## strn3 (Striatin, calmodulin-binding protein 3) in Danio rerio

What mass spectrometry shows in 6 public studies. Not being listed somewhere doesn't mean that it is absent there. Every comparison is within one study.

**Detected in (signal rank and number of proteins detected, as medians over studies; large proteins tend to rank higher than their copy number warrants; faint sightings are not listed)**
  PAC2 cells [#1600 of 6400 (1 study)]
  ventricle [#1400 of 5000 (1 study)]
  atrium [#1600 of 5300 (1 study)]
  larva [#2100 of 6000 (1 study)]
  liver [#2300 of 5200 (1 study)]
  larval trunk [#2500 of 5700 (1 study)]
  embryo [#3500 of 7700 (1 study)]